## Protein XRP2 (RP2), Chlorocebus sabaeus

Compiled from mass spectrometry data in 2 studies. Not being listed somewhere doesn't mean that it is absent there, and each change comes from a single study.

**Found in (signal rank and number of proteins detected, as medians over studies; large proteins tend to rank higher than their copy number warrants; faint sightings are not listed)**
• COS-7 cells  rank 2500 of 7900 (1 study)
• Vero E6 cells (Chlorocebus sabaeus with Severe acute respiratory syndrome coronavirus 2)  rank 2700 of 6100 (1 study)
• Vero E6 cells  rank 3000 of 6100 (1 study)